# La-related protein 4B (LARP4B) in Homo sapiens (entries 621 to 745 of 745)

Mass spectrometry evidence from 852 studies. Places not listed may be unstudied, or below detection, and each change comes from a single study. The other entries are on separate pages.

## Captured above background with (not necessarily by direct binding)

  TurboID-TRIM52 pull-down vs TurboID-EGFP pull-down, both untreated — streptavidin pull-downs of biotinylated proteins from human RKO cells expressing TurboID-TRIM52 vs streptavidin pull-downs of biotinylated proteins from human RKO cells expressing TurboID-EGFP — 2.1-fold (n=3)
  poly(A:U) vs poly(U) — nucleic acid affinity pull-downs from lysates of human THP-1 cells — quantified only in poly(A:U) (n=4)
  G3BP1-APEX vs NES-APEX pull-down, both with DMSO and arsenate stress — streptavidin pull-downs of APEX-biotinylated proteins from tetracycline-induced human U2OS cells under sodium arsenate stress — 2.5-fold (n=3)

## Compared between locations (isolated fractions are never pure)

  late vs early endosomes, infected without amphotericin B — Homo sapiens A549 cells — 1.7-fold lower (n=3)
  nucleus vs cytosol, resting cells — Homo sapiens CD4+ T cells — 1.8-fold lower (n=3)
  foreskin fibroblasts vs H9 embryonic stem cells — Homo sapiens — 1.4-fold higher (n=3)
  nuclear vs cytoplasmic fraction, mock-infected — Homo sapiens foreskin fibroblasts — 7.7-fold lower (n=3)
  nuclear fraction vs cytoplasmic fraction — Homo sapiens HEK293F cells — 2.3-fold lower (n=4)
  microsomes vs cell lysate — human HEK293T cells expressing cleavable epitope-tagged REEP5 — 1.7-fold higher (n=3)
  microsomes vs cell lysate — human HEK293T cells expressing cleavable epitope-tagged SEC61b — 2.4-fold higher (n=3)
  HepG2 cells vs PH5CH hepatocytes — Homo sapiens — 1.8-fold lower (n=3)
  HT-29 cells vs iPSCs — Homo sapiens — 1.6-fold higher (n=3)
  neurites vs somata, wild-type ZNF804A — Homo sapiens iPSC-derived cortical neurons — 1.8-fold lower (n=5)
  KURAMOCHI vs OVSAHO cells — Homo sapiens — 1.7-fold lower (n=6)
  KURAMOCHI vs CAOV3 cells — Homo sapiens — 1.7-fold lower (n=6)
  liver sinusoidal endothelial cells vs hepatocytes — Homo sapiens — 3.1-fold higher (n=3)
  MCF-7 vs HEK293 cells — Homo sapiens — 1.5-fold higher (n=3)
  MoVes vs small EVs — extracellular vesicles from human MDA-MB-231 breast cancer cells — 2.8-fold lower (n=3)
  nucleus vs whole cell input — human neural stem cells — 1.7-fold lower (n=4)
  nucleus vs cytosol — human neural stem cells — 1.9-fold lower (n=4)
  PC3 vs 22RV1 cells, both vehicle controls in full medium — Homo sapiens — 2.6-fold lower (n=2)
  RKO cells vs iPSCs — Homo sapiens — 1.5-fold higher (n=3)

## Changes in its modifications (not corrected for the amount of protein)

  K647 GlyGly(K) remnant of ubiquitin and ISG15 conjugation (Q92615): ISG15 knockdown vs control — lipid droplets isolated from oleic acid-treated, Mycobacterium tuberculosis-infected human THP-1 macrophages — quantified only in Control (n=3)
  K700 acetylation (Q92615): HDAC3 knockout with catalytically inactive HDAC3 vs wild type — human HAP1 cells — 1.3-fold higher (n=3)
  K724 acetylation (Q92615): HDAC3 knockout with catalytically inactive HDAC3 vs wild type — human HAP1 cells — 1.6-fold higher (n=3)
  S169 phosphorylation (Q92615): copanlisib (24 h) vs vehicle control (24 h) — human pancreatic ductal adenocarcinoma cells — 2.2-fold higher (n=3)
  S169 phosphorylation (Q92615): copanlisib plus subasumstat (24 h) vs vehicle control (24 h) — human pancreatic ductal adenocarcinoma cells — 2.3-fold higher (n=3)
  S244 phosphorylation (Q92615): 18 nM carfilzomib (24 h) vs DMSO — human MM.1S multiple myeloma cells — 7.8-fold higher (n=3)
  S244 phosphorylation (Q92615): copanlisib plus subasumstat (24 h) vs vehicle control (24 h) — human pancreatic ductal adenocarcinoma cells — 2.2-fold higher (n=3)
  S398 phosphorylation (Q92615): HBSS starvation (1 h) vs fed DMEM — human A549 cells — 1.9-fold lower (n=6)
  S398 phosphorylation (Q92615): 10% serum (10 min) vs untreated — human BT-474 cells — 1.6-fold higher (n=4)
  S398 phosphorylation (Q92615): 10% serum (10 min) vs untreated — human DLD-1 cells — 1.9-fold higher (n=4)
  S398 phosphorylation (Q92615): MRTX1257 (24 h) vs DMSO — human MIA PaCa-2 pancreatic cancer cells — 1.6-fold lower (n=4)
  S398 phosphorylation (Q92615): 10% serum (10 min) vs untreated — human ML-1 cells — 1.9-fold higher (n=4)
  S434 phosphorylation (Q92615): 30 min anti-IgM stimulation vs unstimulated, both with DMSO solvent — human BL-2 Burkitt lymphoma cells — 1.7-fold lower (n=2)
  S434 phosphorylation (Q92615): 10% serum (10 min) vs untreated — human DLD-1 cells — 1.5-fold lower (n=4)
  S451 phosphorylation (Q92615): 30 min anti-IgM stimulation vs unstimulated, both with DMSO solvent — human BL-2 Burkitt lymphoma cells — 1.7-fold lower (n=2)
  S451 phosphorylation (Q92615): MRTX1257 (24 h) vs DMSO — human MIA PaCa-2 pancreatic cancer cells — 1.4-fold lower (n=4)
  S451 phosphorylation (Q92615): vvDD-IL2 vaccinia virus infection vs mock — human PANC-1 pancreatic carcinoma cells — 1.6-fold lower (n=4)
  S488 phosphorylation (Q92615): HBSS starvation (1 h) vs fed DMEM — human A549 cells — 3.1-fold lower (n=6)
  S488 phosphorylation (Q92615): MRTX1257 (24 h) vs DMSO — human MIA PaCa-2 pancreatic cancer cells — 1.6-fold lower (n=4)
  S498 phosphorylation (Q92615): MRTX1257 (24 h) vs DMSO — human NCI-H358 lung cancer cells — 1.5-fold lower (n=4)
  S498 phosphorylation (Q92615): 10% serum (10 min) vs untreated — human HaCaT cells — 3.7-fold higher (n=4)
  S498 phosphorylation (Q92615): z-VAD-FMK added to carfilzomib vs carfilzomib alone — human MM.1S multiple myeloma cells — 1.9-fold higher (n=3)
  S498 phosphorylation (Q92615): cisplatin for 24 h vs untreated, V5 control cells — human OVCAR5 ovarian cancer cells — quantified only in V5 cisplatin 24h (n=4)
  S498 phosphorylation (Q92615): differentiated adipocytes (solvent) vs preadipocytes — differentiated human SGBS adipocytes at day 12 vs human SGBS preadipocytes — 82-fold lower (n=4)
  S498 phosphorylation (Q92615): SCF (8 min) vs untreated — human skin-derived mast cells cultured from skin — 1.8-fold higher (n=3)
  S498 phosphorylation (Q92615): SCF (30 min) vs untreated — human skin-derived mast cells cultured from skin — 2-fold higher (n=3)
  S498 phosphorylation (Q92615): SCF (8 min) vs untreated — human skin-derived mast cells cultured from foreskin tissue — 1.8-fold higher (n=3)
  S498 phosphorylation (Q92615): SCF (30 min) vs untreated — human skin-derived mast cells cultured from foreskin tissue — 2-fold higher (n=3)
  S498 phosphorylation (Q92615): LB-100 (4 µM, 12 h) vs untreated — human SW-480 colorectal adenocarcinoma cells — 5-fold higher (n=4)
  S516 phosphorylation (Q92615): cisplatin for 24 h vs untreated, V5 control cells — human OVCAR5 ovarian cancer cells — 3-fold higher (n=4)
  S516 phosphorylation (Q92615): brigatinib (2.5 µM, 24 h) vs untreated — human OVCAR-8 ovarian cancer cells — 1.7-fold higher (n=3)
  S524 phosphorylation (Q92615): 10% serum (10 min) vs untreated — human ML-1 cells — 96-fold higher (n=4)
  S524 phosphorylation (Q92615): cisplatin for 24 h vs untreated, V5-CT45 cells — human OVCAR5 ovarian cancer cells — 2.2-fold higher (n=4)
  S526 phosphorylation (Q92615): 10% serum (10 min) vs untreated — human HaCaT cells — 2200-fold lower (n=4)
  S556 phosphorylation (Q92615): USP7 inhibitor (4 h) vs untreated — human retinal pigment epithelial cells — 1.5-fold higher (n=2)
  S556 phosphorylation (Q92615): okadaic acid vs untreated — human retinal pigment epithelial cells — 9.7-fold higher (n=3)
  S556 and/or S562 phosphorylation (Q92615): activation for 6 h vs unstimulated — human Jurkat T cells — 1.5-fold lower (n=3)
  S568 phosphorylation (Q92615): 30 min anti-IgM stimulation vs unstimulated, both with DMSO solvent — human BL-2 Burkitt lymphoma cells — 2-fold higher (n=2)
  S568 phosphorylation (Q92615): 10% serum (10 min) vs untreated — human cardiac myocytes (HCM) in culture — 1.8-fold higher (n=4)
  S568 phosphorylation (Q92615): 10% serum (10 min) vs untreated — human DLD-1 cells — 4.9-fold higher (n=4)
  S568 phosphorylation (Q92615): 10% serum (10 min) vs untreated — human HaCaT cells — 4.6-fold higher (n=4)
  S568 phosphorylation (Q92615): glucagon vs vehicle — human hepatocellular carcinoma cells, phosphopeptide-enriched — 5.4-fold higher (n=4)
  S568 phosphorylation (Q92615): 10% serum (10 min) vs untreated — human MIA PaCa-2 cells — 2.6-fold higher (n=4)
  S568 phosphorylation (Q92615): 10% serum (10 min) vs untreated — human ML-1 cells — 2.4-fold higher (n=4)
  S568 phosphorylation (Q92615): okadaic acid vs untreated — human retinal pigment epithelial cells — 1.7-fold higher (n=3)
  S568 phosphorylation (Q92615): DYRK1B-SFB overexpression (doxycycline, 36 h) vs DYRK1B control line — human RPE1 epithelial cells — 3.6-fold higher (n=2)
  S568 phosphorylation (Q92615): SCF (8 min) vs untreated — human skin-derived mast cells cultured from skin — 13-fold higher (n=3)
  S568 phosphorylation (Q92615): SCF (30 min) vs untreated — human skin-derived mast cells cultured from skin — 21-fold higher (n=3)
  S568 phosphorylation (Q92615): SCF (8 min) vs untreated — human skin-derived mast cells cultured from foreskin tissue — 13-fold higher (n=3)
  S568 phosphorylation (Q92615): SCF (30 min) vs untreated — human skin-derived mast cells cultured from foreskin tissue — 21-fold higher (n=3)
  S585 phosphorylation (Q92615): RICTOR shRNA vs scrambled shRNA, both not irradiated — human ACHN kidney cancer cells with RICTOR shRNA vs human ACHN kidney cancer cells with scrambled shRNA — 2.6-fold higher (n=4)
  S599 phosphorylation (Q92615): 10% serum (10 min) vs untreated — human cardiac myocytes (HCM) in culture — 2.3-fold lower (n=4)
  S599 phosphorylation (Q92615): 10% serum (10 min) vs untreated — human ML-1 cells — 2-fold lower (n=4)
  S599 phosphorylation (Q92615): cisplatin for 24 h vs untreated, V5 control cells — human OVCAR5 ovarian cancer cells — 3.2-fold higher (n=4)
  S599 phosphorylation (Q92615): cisplatin for 24 h vs untreated, V5-CT45 cells — human OVCAR5 ovarian cancer cells — 4.1-fold higher (n=4)
  S601 phosphorylation (Q92615): CT45 siRNA vs control siRNA, untreated — human 59M ovarian cancer cells — 1.5-fold lower (n=4)
  S601 phosphorylation (Q92615): CRP-XL (10 µg/ml, 5 min) vs resting — washed blood platelets from healthy adult volunteers — 1.4-fold lower (n=5)
  S601 phosphorylation (Q92615): kinase-dead DYRK1A(K188R)-SFB vs wild-type DYRK1A-SFB overexpression — human RPE-1 retinal pigment epithelial cells — 1.6-fold lower (n=4)
  S601 phosphorylation (Q92615): 2 µM rosiglitazone vs solvent control — differentiated human SGBS adipocytes at day 12 — 1.8-fold higher (n=4)
  S601 phosphorylation (Q92615): differentiated adipocytes (solvent) vs preadipocytes — differentiated human SGBS adipocytes at day 12 vs human SGBS preadipocytes — 1.7-fold lower (n=4)
  S601 phosphorylation (Q92615): SCF (8 min) vs untreated — human skin-derived mast cells cultured from skin — 2.1-fold lower (n=3)
  S601 phosphorylation (Q92615): SCF (30 min) vs untreated — human skin-derived mast cells cultured from skin — 2-fold lower (n=3)
  S601 phosphorylation (Q92615): SCF (8 min) vs untreated — human skin-derived mast cells cultured from foreskin tissue — 2.1-fold lower (n=3)
  S601 phosphorylation (Q92615): SCF (30 min) vs untreated — human skin-derived mast cells cultured from foreskin tissue — 2-fold lower (n=3)
  S601 phosphorylation (Q92615): 4 days vs 0 min of differentiation — human pluripotent stem cells differentiating into cerebral organoids — 1.5-fold higher (n=4)
  S601 phosphorylation (Q92615): 8 days vs 0 min of differentiation — human pluripotent stem cells differentiating into cerebral organoids — 1.4-fold higher (n=4)
  S664 phosphorylation (Q92615): 30 min anti-IgM stimulation vs unstimulated, both with DMSO solvent — human BL-2 Burkitt lymphoma cells — 2-fold higher (n=2)
  S664 phosphorylation (Q92615): MRTX1257 (24 h) vs DMSO — human NCI-H358 lung cancer cells — 1.5-fold lower (n=4)
  S664 phosphorylation (Q92615): MRTX1257 (24 h) vs DMSO — human MIA PaCa-2 pancreatic cancer cells — 1.6-fold lower (n=4)
  S664 phosphorylation (Q92615): DYRK1B-SFB overexpression (doxycycline, 36 h) vs DYRK1B control line — human RPE1 epithelial cells — 1.3-fold lower (n=2)
  S664 phosphorylation (Q92615): MRTX1257 (24 h) vs DMSO — human SW837 colorectal cancer cells — 1.4-fold lower (n=4)
  S701 phosphorylation (Q92615): MRTX1257 (72 h) vs DMSO — human SW837 colorectal cancer cells — 1.4-fold lower (n=4)
  S718 phosphorylation (Q92615): 30 min anti-IgM stimulation vs unstimulated, both with DMSO solvent — human BL-2 Burkitt lymphoma cells — 1.5-fold lower (n=2)
  S718 phosphorylation (Q92615): glucagon vs vehicle — human hepatocellular carcinoma cells, phosphopeptide-enriched — 4.6-fold lower (n=4)
  S718 phosphorylation (Q92615): tamoxifen-resistant (TAMR) vs parental, both serum-starved and unstimulated — human MCF7 breast cancer cells — 9.2-fold lower (n=3)
  S718 phosphorylation (Q92615): vvDD-IL2 vaccinia virus infection vs mock — human PANC-1 pancreatic carcinoma cells — 1.4-fold lower (n=4)
  S720 phosphorylation (Q92615): hypoxia and glucose deprivation vs normoxia and glucose-replete — human 5637 bladder cancer cells — 2.4-fold lower (n=3)
  S731 phosphorylation (Q92615): SARS-CoV-2 infection (24 h) vs mock — human A549-ACE2 cells — 3-fold higher (n=3)
  S731 phosphorylation (Q92615): kinase-dead DYRK1A(K188R)-SFB vs wild-type DYRK1A-SFB overexpression — human RPE-1 retinal pigment epithelial cells — 1.4-fold lower (n=4)
  S731 phosphorylation (Q92615): MRTX1257 (24 h) vs DMSO — human SW837 colorectal cancer cells — 1.3-fold higher (n=4)
  S736 phosphorylation (Q92615): 30 min anti-IgM stimulation vs unstimulated, both with DMSO solvent — human BL-2 Burkitt lymphoma cells — 1.4-fold higher (n=2)
  S736 phosphorylation (Q92615): MRTX1257 (24 h) vs DMSO — human NCI-H358 lung cancer cells — 1.5-fold lower (n=4)
  S736 phosphorylation (Q92615): MRTX1257 (24 h) vs DMSO — human MIA PaCa-2 pancreatic cancer cells — 1.3-fold lower (n=4)
  S736 phosphorylation (Q92615): cisplatin for 24 h vs untreated, V5-CT45 cells — human OVCAR5 ovarian cancer cells — 3-fold higher (n=4)
  S736 phosphorylation (Q92615): okadaic acid vs untreated — human retinal pigment epithelial cells — 1.3-fold lower (n=3)
  S736 phosphorylation (Q92615): DYRK1B-SFB overexpression (doxycycline, 36 h) vs DYRK1B control line — human RPE1 epithelial cells — 1.7-fold lower (n=2)
  S736 phosphorylation (Q92615): DYRK1A(WT)-SFB overexpression vs parental — human RPE-1 retinal pigment epithelial cells — 1.4-fold higher (n=4)
  S736 phosphorylation (Q92615): kinase-dead DYRK1A(K188R)-SFB vs wild-type DYRK1A-SFB overexpression — human RPE-1 retinal pigment epithelial cells — 1.4-fold lower (n=4)
  S736 phosphorylation (Q92615): SCF (30 min) vs untreated — human skin-derived mast cells cultured from skin — quantified only in SCF 30 min (n=3)
  S736 phosphorylation (Q92615): SCF (30 min) vs untreated — human skin-derived mast cells cultured from foreskin tissue — quantified only in SCF 30 min (n=3)
  S736 phosphorylation (Q92615): MRTX1257 (24 h) vs DMSO — human SW837 colorectal cancer cells — 1.3-fold lower (n=4)
  T518 phosphorylation (Q92615): 10% serum (10 min) vs untreated — human cardiac myocytes (HCM) in culture — 81-fold lower (n=4)
  T732 phosphorylation (Q92615): 30 min anti-IgM stimulation vs unstimulated, both with DMSO solvent — human BL-2 Burkitt lymphoma cells — 2.3-fold lower (n=2)
  T732 phosphorylation (Q92615): cisplatin for 24 h vs untreated, V5-CT45 cells — human OVCAR5 ovarian cancer cells — 2.1-fold higher (n=4)
  T732 phosphorylation (Q92615): okadaic acid vs untreated — human retinal pigment epithelial cells — 1.8-fold lower (n=3)
  T732 phosphorylation (Q92615): 8 days vs 0 min of differentiation — human pluripotent stem cells differentiating into cerebral organoids — 1.7-fold higher (n=4)
  T732 phosphorylation (Q92615): MRTX1257 (24 h) vs DMSO — human SW837 colorectal cancer cells — 1.3-fold higher (n=4)
  Y332 phosphorylation (Q92615): 30 min anti-IgM stimulation vs unstimulated, both with DMSO solvent — human BL-2 Burkitt lymphoma cells — 1.5-fold higher (n=2)
  Y332 phosphotyrosine (Q92615): pirtobrutinib vs DMSO in wild-type BTK cells — human TMD8 lymphoma cells expressing BTK — 1.7-fold lower (n=2)
  Y470 phosphotyrosine (Q92615): BTK L528W vs wild-type BTK, both DMSO-treated — human TMD8 lymphoma cells expressing BTK — 1.5-fold lower (n=2)
  Y470 phosphotyrosine (Q92615): pirtobrutinib vs DMSO in wild-type BTK cells — human TMD8 lymphoma cells expressing BTK — 2.6-fold lower (n=2)
  Y470 phosphotyrosine (Q92615): pirtobrutinib vs DMSO in BTK L528W cells — human TMD8 lymphoma cells expressing BTK — 6.7-fold lower (n=3)
  Y596 phosphorylation (Q92615): 10% serum (10 min) vs untreated — human HaCaT cells — 4.7-fold lower (n=4)